**BCA4, Beta carbonic anhydrase 4 in Arabidopsis thaliana**

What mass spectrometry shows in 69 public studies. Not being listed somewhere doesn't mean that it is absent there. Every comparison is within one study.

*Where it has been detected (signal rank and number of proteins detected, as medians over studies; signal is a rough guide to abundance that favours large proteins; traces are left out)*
  shoot: no. 420 of 4400 (5 studies, 320 to 1100)
  seedling: no. 460 of 3800 (18 studies, middle half 360 to 510)
  whole plant: no. 510 of 4600 (5 studies, 420 to 720)
  leaf epidermis (Arabidopsis thaliana with Fusarium graminearum): no. 450 of 3600 (1 study)
  rosette: no. 380 of 2500 (5 studies, 240 to 640)
  leaf: no. 390 of 2100 (17 studies, middle half 360 to 490)
  root: no. 650 of 4800 (7 studies, 470 to 1400)
  seedling (Arabidopsis thaliana with Actinacidiphila cocklensis): no. 460 of 2400 (1 study)
  seedling (Arabidopsis thaliana with Actinacidiphila bryophytorum): no. 500 of 2400 (1 study)
  leaf epidermis: no. 750 of 3700 (1 study)
  seed: no. 900 of 1400 (1 study)
  embryo: no. 1100 of 1900 (1 study)
  cell suspension culture: no. 2000 of 4800 (1 study)

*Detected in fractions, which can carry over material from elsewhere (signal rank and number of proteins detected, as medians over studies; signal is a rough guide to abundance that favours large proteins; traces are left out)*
  leaf, membranes: no. 110 of 2000 (2 studies, 86 to 120)
  hypocotyl, cytosol: no. 140 of 2900 (1 study)
  cotyledon, soluble fraction: no. 200 of 1800 (1 study)
  leaf, soluble fraction: no. 240 of 2000 (2 studies, 160 to 320)
  chloroplasts: no. 330 of 3700 (1 study)
  leaf, Golgi apparatus: no. 190 of 730 (1 study)
  leaf, cell wall: no. 380 of 2300 (1 study)
  root, plasma membrane: no. 590 of 4800 (1 study)
  leaf nuclei, nuclear extract: no. 360 of 1600 (1 study)

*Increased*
  48 h vs 26 h after imbibition [seeds of Arabidopsis thaliana Col-0]: 7.3x (n=3)
  72 h vs 48 h after imbibition [seeds of Arabidopsis thaliana Col-0]: 1.9x (n=3)
  imbibed (48 h) vs after-ripened seeds, monosomal fraction [seeds of Arabidopsis thaliana accession Col-0]: 13x (n=3)

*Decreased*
  Cvi-0 vs Col-0, imbibed seeds, monosomal fraction [seeds of Arabidopsis thaliana accession Cvi-0 vs seeds of Arabidopsis thaliana accession Col-0]: 9.2x (n=3)
  150 mM NaCl for 2 days vs untreated, in Col-0 [seedlings of Arabidopsis thaliana Col-0]: 1.6x (n=3)
  var1-1 mutant vs wild type, under cold stress at 12 °C [whole Arabidopsis thaliana plants]: 2.2x (n=3)

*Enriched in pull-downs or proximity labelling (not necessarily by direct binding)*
  GFP-FREE1 pull-down vs GFP alone [anti-GFP pull-downs from Arabidopsis thaliana seedlings]: quantified only in GFP-FREE1 (n=3)
  AP-3β-GFP pull-down vs GFP alone [anti-GFP pull-downs from 7-day-old Arabidopsis thaliana seedlings expressing AP-3β-GFP vs anti-GFP pull-downs from 7-day-old Arabidopsis thaliana seedlings expressing GFP]: quantified only in AP-3β-GFP (n=2)
  AtMC3-GFP pull-down vs wild-type (no GFP) pull-down, both well-watered [anti-GFP pull-downs from 3-week-old Arabidopsis thaliana plants]: 4.4x (n=4)
  AtMC3-GFP pull-down vs wild-type (no GFP) pull-down, both after water withdrawal for 5 days [anti-GFP pull-downs from 3-week-old Arabidopsis thaliana plants]: 5.5x (n=4)

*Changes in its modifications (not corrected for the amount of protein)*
  K54 ubiquitination (K-ε-GG) (Q94CE4): dexamethasone (10 µM, 6 h, VND7 induction) vs mock, in VND7-VP16-GR line [10-day-old Arabidopsis thaliana seedlings]: 1.7x lower (n=4)
  K61 ubiquitination (K-ε-GG) (Q94CE4): dexamethasone (10 µM, 6 h, VND7 induction) vs mock, in VND7-VP16-GR line [10-day-old Arabidopsis thaliana seedlings]: 1.7x lower (n=4)
  K98 ubiquitination (K-ε-GG) (Q94CE4): dexamethasone (10 µM, 6 h, VND7 induction) vs mock, in VND7-VP16-GR line [10-day-old Arabidopsis thaliana seedlings]: 4.6x lower (n=4)